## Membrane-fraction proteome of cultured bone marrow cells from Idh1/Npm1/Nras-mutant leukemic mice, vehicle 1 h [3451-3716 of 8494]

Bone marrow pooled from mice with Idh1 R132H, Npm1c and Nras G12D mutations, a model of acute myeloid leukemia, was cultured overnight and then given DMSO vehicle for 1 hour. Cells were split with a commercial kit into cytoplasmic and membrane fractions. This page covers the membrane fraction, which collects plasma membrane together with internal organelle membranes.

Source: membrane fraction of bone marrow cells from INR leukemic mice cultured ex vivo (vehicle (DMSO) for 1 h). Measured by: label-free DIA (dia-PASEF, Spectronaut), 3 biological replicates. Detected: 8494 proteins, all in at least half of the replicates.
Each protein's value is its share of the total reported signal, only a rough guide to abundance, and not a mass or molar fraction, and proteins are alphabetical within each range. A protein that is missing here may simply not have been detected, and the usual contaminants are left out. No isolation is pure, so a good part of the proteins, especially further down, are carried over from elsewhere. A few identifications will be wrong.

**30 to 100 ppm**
Aatk (Serine/threonine-protein kinase LMTK1): annotated in: membrane and cytoplasm; Abhd4 ((Lyso)-N-acylphosphatidylethanolamine lipase); Acer3 (Alkaline ceramidase 3): annotated in: endoplasmic reticulum and Golgi; Acy1 (Aminoacylase-1): annotated in: cytoplasm; Adprs (ADP-ribosylhydrolase ARH3): annotated in: nucleus and cytoplasm; Ago1 (Protein argonaute-1): annotated in: cytoplasm and p-body; Alas1 (5-aminolevulinate synthase, non-specific, mitochondrial): annotated in: mitochondrion; Ankzf1 (tRNA endonuclease ANKZF1): annotated in: cytoplasm; Arg2 (Arginase-2, mitochondrial): annotated in: mitochondrion; Arhgef7 (Rho guanine nucleotide exchange factor 7): annotated in: cell junction and focal adhesion; Arl6ip6 (ADP-ribosylation factor-like protein 6-interacting protein 6): annotated in: nucleus; Arrb1 (Beta-arrestin-1): annotated in: cytoplasm and nucleus; Asl (Argininosuccinate lyase); Atg7 (Ubiquitin-like modifier-activating enzyme ATG7): annotated in: cytoplasm and preautophagosomal structure; Atp1a2 (Sodium/potassium-transporting ATPase subunit alpha-2): annotated in: membrane and cell membrane; Bag1 (BAG family molecular chaperone regulator 1): annotated in: nucleus and cytoplasm; Banf1 (Barrier-to-autointegration factor): annotated in: nucleus and chromosome.
Basp1 (Brain acid soluble protein 1): annotated in: cell membrane and cell projection; Bcl6 (B-cell lymphoma 6 protein homolog): annotated in: nucleus; Bles03 (UPF0696 protein C11orf68 homolog); Brcc3 (Lys-63-specific deubiquitinase BRCC36): annotated in: nucleus and cytoplasm; Btf3l4 (Transcription factor BTF3 homolog 4); Cars2 (Probable cysteine--tRNA ligase, mitochondrial): annotated in: mitochondrion; Ccdc90b (Coiled-coil domain-containing protein 90B, mitochondrial): annotated in: mitochondrion; Cd200r1 (Cell surface glycoprotein CD200 receptor 1): annotated in: cell membrane; Cdv3 (Protein CDV3): annotated in: cytoplasm; Cenpv (Centromere protein V): annotated in: chromosome and centromere; Chmp1a (Charged multivesicular body protein 1a): annotated in: cytoplasm and endosome membrane; Clcn3 (H(+)/Cl(-) exchange transporter 3): annotated in: cytoplasmic vesicle and secretory vesicle membrane; Clns1a (Methylosome subunit pICln): annotated in: cytoplasm and cytosol; Coq3 (Ubiquinone biosynthesis O-methyltransferase, mitochondrial): annotated in: mitochondrion; Cox19 (Cytochrome c oxidase assembly protein COX19): annotated in: cytoplasm and cytosol; Creld1 (Protein disulfide isomerase Creld1): annotated in: membrane; Crlf3 (Cytokine receptor-like factor 3): annotated in: cytoplasm.
Csnk1a1 (Casein kinase I isoform alpha): annotated in: cytoplasm and cytoskeleton; Cul2 (Cullin-2): annotated in: nucleus; Cyth2 (Cytohesin-2): annotated in: cell membrane and cytoplasm; Ddx54 (ATP-dependent RNA helicase DDX54): annotated in: nucleus and nucleolus; Decr2 (Peroxisomal 2,4-dienoyl-CoA reductase [(3E)-enoyl-CoA-producing]): annotated in: peroxisome; Dennd1a (DENN domain-containing protein 1A): annotated in: cytoplasmic vesicle and clathrin-coated vesicle membrane; Dhx36 (ATP-dependent DNA/RNA helicase DHX36): annotated in: nucleus and cytoplasm; Dmac2l (ATP synthase subunit s, mitochondrial): annotated in: mitochondrion; Dnajc17 (DnaJ homolog subfamily C member 17): annotated in: cytoplasm and nucleus; Dpf2 (Zinc finger protein ubi-d4): annotated in: nucleus and cytoplasm; Dync1li2 (Cytoplasmic dynein 1 light intermediate chain 2): annotated in: cytoplasm and cytoskeleton; Dynlt1 (Dynein light chain Tctex-type 1): annotated in: Golgi and cytoplasm; Eepd1 (Endonuclease/exonuclease/phosphatase family domain-containing protein 1); Ehbp1l1 (EH domain-binding protein 1-like protein 1): annotated in: endosome and recycling endosome; Ehd3 (EH domain-containing protein 3): annotated in: recycling endosome membrane and cell membrane; Erg (Transcriptional regulator ERG): annotated in: nucleus and cytoplasm; Exosc1 (Exosome complex component CSL4): annotated in: nucleus and nucleolus.
Eya3 (Protein phosphatase EYA3): annotated in: cytoplasm and nucleus; Fam114a2 (Protein FAM114A2); Fars2 (Phenylalanine--tRNA ligase, mitochondrial): annotated in: mitochondrion; Fastkd5 (FAST kinase domain-containing protein 5, mitochondrial): annotated in: mitochondrion; Fibp (Acidic fibroblast growth factor intracellular-binding protein): annotated in: nucleus and endomembrane system; Gabarapl2 (Gamma-aminobutyric acid receptor-associated protein-like 2): annotated in: cytoplasmic vesicle and autophagosome; Gnpda1 (Glucosamine-6-phosphate deaminase 1): annotated in: cytoplasm; Gnptab (N-acetylglucosamine-1-phosphotransferase subunits alpha/beta): annotated in: Golgi; Gramd1b (Protein Aster-B): annotated in: endoplasmic reticulum and cell membrane; Herc2 (E3 ubiquitin-protein ligase HERC2): annotated in: cytoplasm and cytoskeleton; Iba57 (Iron-sulfur cluster assembly factor IBA57, mitochondrial): annotated in: mitochondrion; Igsf8 (Immunoglobulin superfamily member 8): annotated in: cell membrane; Il6ra (Interleukin-6 receptor subunit alpha): annotated in: cell membrane and secreted; Ints2 (Integrator complex subunit 2): annotated in: nucleus and cytoplasm; Ints4 (Integrator complex subunit 4): annotated in: nucleus and cytoplasm; Isca2 (Iron-sulfur cluster assembly 2 homolog, mitochondrial): annotated in: mitochondrion; Isg15 (Ubiquitin-like protein ISG15): annotated in: cytoplasm and secreted.
Kcnn4 (Intermediate conductance calcium-activated potassium channel protein 4): annotated in: cell membrane and cell projection; Keap1 (Kelch-like ECH-associated protein 1): annotated in: cytoplasm and nucleus; Kiaa0319l (Dyslexia-associated protein KIAA0319-like protein): annotated in: cytoplasmic granule membrane and Golgi; Klra2 (Killer cell lectin-like receptor 2): annotated in: membrane; Ktn1 (Kinectin): annotated in: endoplasmic reticulum; Lyrm2 (LYR motif-containing protein 2): annotated in: mitochondrion; Mad1l1 (Mitotic spindle assembly checkpoint protein MAD1): annotated in: nucleus and chromosome; Map7d1 (MAP7 domain-containing protein 1): annotated in: cytoplasm and cytoskeleton; Mbd2 (Methyl-CpG-binding domain protein 2): annotated in: nucleus and chromosome; Mcm8 (DNA helicase MCM8): annotated in: nucleus and chromosome; Mcur1 (Mitochondrial calcium uniporter regulator 1): annotated in: mitochondrion; Med15 (Mediator of RNA polymerase II transcription subunit 15): annotated in: cytoplasm and nucleus; Mepce (7SK snRNA methylphosphate capping enzyme): annotated in: nucleus; Mlycd (Malonyl-CoA decarboxylase, mitochondrial): annotated in: cytoplasm and mitochondrion; Morf4l1 (Mortality factor 4-like protein 1): annotated in: nucleus; Mre11 (Double-strand break repair protein MRE11): annotated in: nucleus and chromosome; Mrm3 (rRNA methyltransferase 3, mitochondrial): annotated in: mitochondrion.
Mroh1 (Maestro heat-like repeat-containing protein family member 1): annotated in: lysosome; Mrps10 (Small ribosomal subunit protein uS10m): annotated in: mitochondrion; Mtap (S-methyl-5'-thioadenosine phosphorylase): annotated in: cytoplasm and nucleus; Myh1 (Myosin-1): annotated in: cytoplasm and myofibril; Nob1 (RNA-binding protein NOB1): annotated in: nucleus; Notch2 (Neurogenic locus notch homolog protein 2): annotated in: cell membrane and nucleus; Oas2 (2'-5'-oligoadenylate synthase 2): annotated in: cytoplasm and perinuclear region; Otud4 (OTU domain-containing protein 4): annotated in: cytoplasm and nucleus; Pacc1 (Proton-activated chloride channel): annotated in: cell membrane; Pak1ip1 (p21-activated protein kinase-interacting protein 1): annotated in: nucleus and nucleolus; Pcid2 (PCI domain-containing protein 2): annotated in: cytoplasm and nucleus; Pcif1 (mRNA (2'-O-methyladenosine-N(6)-)-methyltransferase): annotated in: nucleus; Pde4dip (Myomegalin): annotated in: cytoplasm and cytoskeleton; Pdxk (Pyridoxal kinase): annotated in: cytoplasm and cytosol; Pef1 (Peflin): annotated in: cytoplasm and endoplasmic reticulum; Pex10 (Peroxisome biogenesis factor 10): annotated in: peroxisome; Pex6 (Peroxisomal ATPase PEX6): annotated in: cytoplasm and cytosol.
Pfdn6 (Prefoldin subunit 6); Pgm2 (Phosphopentomutase): annotated in: cytoplasm and cytosol; Phldb1 (Pleckstrin homology-like domain family B member 1); Pik3c3 (Phosphatidylinositol 3-kinase catalytic subunit type 3): annotated in: midbody and late endosome; Pip4p2 (Type 2 phosphatidylinositol 4,5-bisphosphate 4-phosphatase): annotated in: late endosome membrane and lysosome; Pola1 (DNA polymerase alpha catalytic subunit): annotated in: nucleus and cytoplasm; Pold3 (DNA polymerase delta subunit 3): annotated in: cytoplasm and nucleus; Pole3 (DNA polymerase epsilon subunit 3): annotated in: nucleus; Polr2b (DNA-directed RNA polymerase II subunit RPB2): annotated in: nucleus; Ppp1r12a (Protein phosphatase 1 regulatory subunit 12A): annotated in: cytoplasm and cytoskeleton; Ppp1r18 (Phostensin): annotated in: cytoplasm and cytoskeleton; Ppp3r1 (Calcineurin subunit B type 1): annotated in: cytoplasm and cytosol; Ppwd1 (Peptidylprolyl isomerase domain and WD repeat-containing protein 1): annotated in: nucleus; Prkaa1 (5'-AMP-activated protein kinase catalytic subunit alpha-1): annotated in: cytoplasm and nucleus; Prkar2a (cAMP-dependent protein kinase type II-alpha regulatory subunit): annotated in: cytoplasm and cell membrane; Ptpmt1 (Phosphatidylglycerophosphatase and protein-tyrosine phosphatase 1): annotated in: mitochondrion; Pum2 (Pumilio homolog 2): annotated in: cytoplasm and cytoplasmic granule.
Pus7 (Pseudouridylate synthase 7 homolog): annotated in: nucleus; Rad50 (DNA repair protein RAD50): annotated in: nucleus and chromosome; Rbm17 (Splicing factor 45): annotated in: nucleus; Rdh13 (Retinol dehydrogenase 13): annotated in: mitochondrion; Reep3 (Receptor expression-enhancing protein 3): annotated in: endoplasmic reticulum; Rfc1 (Replication factor C subunit 1): annotated in: nucleus; Rheb (GTP-binding protein Rheb): annotated in: endomembrane system and lysosome; Rin3 (Ras and Rab interactor 3): annotated in: cytoplasm and cytoplasmic vesicle; Ring1 (E3 ubiquitin-protein ligase RING1): annotated in: nucleus; Rnd3 (Rho-related GTP-binding protein RhoE): annotated in: Golgi; Rrp9 (U3 small nucleolar RNA-interacting protein 2): annotated in: nucleus and nucleolus; Rtf1 (RNA polymerase-associated protein RTF1 homolog): annotated in: nucleus and nucleoplasm; Rufy2 (RUN and FYVE domain-containing protein 2): annotated in: nucleus; Rwdd4 (RWD domain-containing protein 4); Safb2 (Scaffold attachment factor B2): annotated in: cytoplasm and nucleus; Sc5d (Lathosterol oxidase): annotated in: endoplasmic reticulum; Selenon (Selenoprotein N): annotated in: endoplasmic reticulum.
Selenoo (Protein adenylyltransferase SelO, mitochondrial): annotated in: mitochondrion; Sirt3 (NAD-dependent protein deacetylase sirtuin-3): annotated in: mitochondrion and cytoplasm; Slc16a10 (Monocarboxylate transporter 10): annotated in: cell membrane and basolateral cell membrane; Slc35c2 (Solute carrier family 35 member C2): annotated in: Golgi and endoplasmic reticulum; Slc49a4 (Solute carrier family 49 member 4): annotated in: lysosome; Slc66a2 (Solute carrier family 66 member 2): annotated in: membrane; Smarcal1 (SWI/SNF-related matrix-associated actin-dependent regulator of chromatin subfamily A-like protein 1): annotated in: nucleus; Snx9 (Sorting nexin-9): annotated in: cytoplasmic vesicle membrane and cell membrane; St3gal2 (CMP-N-acetylneuraminate-beta-galactosamide-alpha-2,3-sialyltransferase 2): annotated in: Golgi and secreted; St8sia4 (CMP-N-acetylneuraminate-poly-alpha-2,8-sialyltransferase): annotated in: Golgi and secreted; Stambp (STAM-binding protein): annotated in: nucleus and membrane; Stk39 (STE20/SPS1-related proline-alanine-rich protein kinase): annotated in: cytoplasm and nucleus; Supt5h (Transcription elongation factor SPT5): annotated in: nucleus; Syne1 (Nesprin-1): annotated in: nucleus and cytoplasm; Tex10 (Testis-expressed protein 10): annotated in: nucleus and nucleolus; Tmem147 (BOS complex subunit TMEM147): annotated in: endoplasmic reticulum and nucleus; Tmem179b (Transmembrane protein 179B): annotated in: membrane.
Tmem70 (Transmembrane protein 70, mitochondrial): annotated in: mitochondrion; Tmlhe (Trimethyllysine dioxygenase, mitochondrial): annotated in: mitochondrion; Tnfaip8 (Tumor necrosis factor alpha-induced protein 8): annotated in: cytoplasm; Tomm5 (Mitochondrial import receptor subunit TOM5 homolog): annotated in: mitochondrion; Trappc4 (Trafficking protein particle complex subunit 4): annotated in: postsynaptic cell membrane and Golgi; Trim33 (E3 ubiquitin-protein ligase TRIM33): annotated in: nucleus; Tsnax (Translin-associated protein X): annotated in: cytoplasm and perinuclear region; Ttn (Titin): annotated in: cytoplasm and nucleus; Ube2e1 (Ubiquitin-conjugating enzyme E2 E1): annotated in: nucleus; Ugdh (UDP-glucose 6-dehydrogenase); Ugp2 (UTP--glucose-1-phosphate uridylyltransferase): annotated in: cytoplasm; Unc45a (Protein unc-45 homolog A): annotated in: cytoplasm and perinuclear region; Upf2 (Regulator of nonsense transcripts 2): annotated in: cytoplasm and perinuclear region; Utp18 (U3 small nucleolar RNA-associated protein 18 homolog): annotated in: nucleus and nucleolus; Utp4 (U3 small nucleolar RNA-associated protein 4 homolog): annotated in: nucleus and nucleolus; Vav3 (Guanine nucleotide exchange factor VAV3); Washc5 (WASH complex subunit 5): annotated in: cytoplasm and cytosol.
Wdr33 (pre-mRNA 3' end processing protein WDR33): annotated in: nucleus; Wdr82 (WD repeat-containing protein 82): annotated in: nucleus and chromosome; Wwox (WW domain-containing oxidoreductase): annotated in: cytoplasm and nucleus; Ythdf2 (YTH domain-containing family protein 2): annotated in: cytoplasm and cytosol; Zdhhc7 (Palmitoyltransferase ZDHHC7): annotated in: Golgi.

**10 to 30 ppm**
Abca6 (ATP-binding cassette sub-family A member 6): annotated in: Golgi; Ada (Adenosine deaminase): annotated in: cell membrane and cell junction; Afdn (Afadin): annotated in: cell junction and adherens junction; Aifm2 (Ferroptosis suppressor protein 1): annotated in: lipid droplet and cell membrane; Atf7ip (Activating transcription factor 7-interacting protein 1): annotated in: nucleus; Atg9a (Autophagy-related protein 9A): annotated in: preautophagosomal structure membrane and cytoplasmic vesicle; Atm (Serine-protein kinase ATM): annotated in: nucleus and cytoplasmic vesicle; Babam1 (BRISC and BRCA1-A complex member 1): annotated in: cytoplasm and nucleus; Bpnt1 (3'(2'),5'-bisphosphate nucleotidase 1); Btd (Biotinidase): annotated in: secreted and extracellular space; C1galt1c1 (C1GALT1-specific chaperone 1): annotated in: membrane; Cdk2ap1 (Cyclin-dependent kinase 2-associated protein 1): annotated in: nucleus and chromosome; Cebpz (CCAAT/enhancer-binding protein zeta): annotated in: nucleus; Cenatac (Centrosomal AT-AC splicing factor); Clec7a (C-type lectin domain family 7 member A): annotated in: cell membrane; Commd6 (COMM domain-containing protein 6): annotated in: nucleus and cytoplasm; Csnk1d (Casein kinase I isoform delta): annotated in: cytoplasm and nucleus; Dcaf8 (DDB1- and CUL4-associated factor 8): annotated in: nucleus and cytoplasm; Dcun1d5 (DCN1-like protein 5): annotated in: nucleus and cytoplasm; Dennd10 (DENN domain-containing protein 10): annotated in: late endosome; Dnajc16 (DnaJ homolog subfamily C member 16): annotated in: endoplasmic reticulum; Echdc1 (Ethylmalonyl-CoA decarboxylase): annotated in: cytoplasm and cytosol.
Echdc3 (Enoyl-CoA hydratase domain-containing protein 3, mitochondrial): annotated in: mitochondrion; Fmod (Fibromodulin): annotated in: secreted and extracellular space; Fyb1 (FYN-binding protein 1): annotated in: cytoplasm and nucleus; Gmip (GEM-interacting protein); Gxylt1 (Glucoside xylosyltransferase 1): annotated in: membrane; Hdgfl2 (Hepatoma-derived growth factor-related protein 2): annotated in: cytoplasm and nucleus; Hexim1 (Protein HEXIM1): annotated in: nucleus and cytoplasm; Hhat (Protein-cysteine N-palmitoyltransferase HHAT): annotated in: endoplasmic reticulum and Golgi; Hmgn2 (Non-histone chromosomal protein HMG-17): annotated in: nucleus and cytoplasm; Hpf1 (Histone PARylation factor 1): annotated in: chromosome and nucleus; Isoc2b (Isochorismatase domain-containing protein 2B): annotated in: cytoplasm and nucleus; Jpt1 (Jupiter microtubule associated homolog 1): annotated in: nucleus and cytoplasm; Lias (Lipoyl synthase, mitochondrial): annotated in: mitochondrion; Ly6d (Lymphocyte antigen 6D): annotated in: cell membrane; Ly75 (Lymphocyte antigen 75): annotated in: membrane; Map2k3 (Dual specificity mitogen-activated protein kinase kinase 3); Mon2 (Protein MON2 homolog): annotated in: early endosome membrane; Mrpl16 (Large ribosomal subunit protein uL16m): annotated in: mitochondrion; N4bp1 (NEDD4-binding protein 1): annotated in: cytoplasm and cytosol; Ncor2 (Nuclear receptor corepressor 2): annotated in: nucleus; Nipbl (Nipped-B-like protein): annotated in: nucleus and chromosome; Ntpcr (Cancer-related nucleoside-triphosphatase homolog).
Nubp2 (Cytosolic Fe-S cluster assembly factor NUBP2): annotated in: nucleus and cytoplasm; Ormdl2 (ORM1-like protein 2): annotated in: endoplasmic reticulum; Pcm1 (Pericentriolar material 1 protein): annotated in: cytoplasm and cytoskeleton; Pgm3 (Phosphoacetylglucosamine mutase); Pilrb (Paired immunoglobulin-like type 2 receptor beta): annotated in: membrane; Pnpla7 (Patatin-like phospholipase domain-containing protein 7): annotated in: endoplasmic reticulum and lipid droplet; Poglut2 (Protein O-glucosyltransferase 2): annotated in: endoplasmic reticulum; Ppil2 (RING-type E3 ubiquitin-protein ligase PPIL2): annotated in: nucleus; Ppil3 (Peptidyl-prolyl cis-trans isomerase-like 3); Ppm1a (Protein phosphatase 1A): annotated in: nucleus and cytoplasm; Pptc7 (Protein phosphatase PTC7 homolog): annotated in: mitochondrion; Prpsap2 (Phosphoribosyl pyrophosphate synthase-associated protein 2); Prrc2a (Protein PRRC2A): annotated in: cytoplasm and nucleus; Prxl2b (Prostamide/prostaglandin F synthase): annotated in: cytoplasm and cytosol; Psmb7 (Proteasome subunit beta type-7): annotated in: cytoplasm and nucleus; Psmg3 (Proteasome assembly chaperone 3); Ptk2b (Protein-tyrosine kinase 2-beta): annotated in: cytoplasm and perinuclear region; Pwp2 (Periodic tryptophan protein 2 homolog): annotated in: nucleus and nucleolus; Pycr1 (Pyrroline-5-carboxylate reductase 1, mitochondrial): annotated in: mitochondrion; Rabac1 (Prenylated Rab acceptor protein 1): annotated in: cell membrane and cytoplasm; Rabl3 (Rab-like protein 3); Rbbp6 (E3 ubiquitin-protein ligase RBBP6): annotated in: nucleus and nucleolus.
Rbl1 (Retinoblastoma-like protein 1): annotated in: nucleus; Reep4 (Receptor expression-enhancing protein 4): annotated in: endoplasmic reticulum; Rela (Transcription factor p65): annotated in: nucleus and cytoplasm; Retreg1 (Reticulophagy regulator 1): annotated in: Golgi and endoplasmic reticulum; Rgs10 (Regulator of G-protein signaling 10): annotated in: cytoplasm and cytosol; Rpf2 (Ribosome production factor 2 homolog): annotated in: nucleus and nucleolus; Shc1 (SHC-transforming protein 1): annotated in: cytoplasm and cell junction; Snx17 (Sorting nexin-17): annotated in: cytoplasm and early endosome; Suds3 (Sin3 histone deacetylase corepressor complex component SDS3): annotated in: nucleus; Synj1 (Synaptojanin-1): annotated in: cytoplasm and perinuclear region; Tfeb (Transcription factor EB): annotated in: nucleus and cytoplasm; Thap11 (THAP domain-containing protein 11): annotated in: nucleus and cytoplasm; Tmem177 (Transmembrane protein 177): annotated in: mitochondrion; Tmem245 (Transmembrane protein 245): annotated in: membrane; Tmem38b (Trimeric intracellular cation channel type B): annotated in: endoplasmic reticulum; Tnpo3 (Transportin-3): annotated in: nucleus and cytoplasm; Tprg1l (Tumor protein p63-regulated gene 1-like protein): annotated in: cytoplasmic vesicle and secretory vesicle; Tsr1 (Pre-rRNA-processing protein TSR1 homolog): annotated in: nucleus and nucleolus; Tubg1 (Tubulin gamma-1 chain): annotated in: cytoplasm and cytoskeleton; Uqcc5 (Ubiquinol-cytochrome c reductase complex assembly factor 5): annotated in: mitochondrion; Vbp1 (Prefoldin subunit 3): annotated in: cytoplasm and nucleus; Vps39 (Vam6/Vps39-like protein): annotated in: cytoplasm and lysosome.
Washc2 (WASH complex subunit 2): annotated in: early endosome membrane and cell membrane; Xrn1 (5'-3' exoribonuclease 1): annotated in: cytoplasm; Zc3h4 (Zinc finger CCCH domain-containing protein 4): annotated in: chromosome.